## Oncorhynchus mykiss GSONMT00001777001, 6-phosphogluconate dehydrogenase, decarboxylating [A0A060WX43]

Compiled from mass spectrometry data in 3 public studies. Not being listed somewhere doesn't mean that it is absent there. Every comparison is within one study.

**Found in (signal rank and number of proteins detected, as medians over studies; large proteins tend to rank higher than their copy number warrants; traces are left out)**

- posterior intestinal mucosa (Oncorhynchus mykiss with Yersinia ruckeri): rank 130 of 1700 (1 study)
- brain: rank 150 of 1400 (1 study)
- blood plasma: rank 280 of 460 (1 study)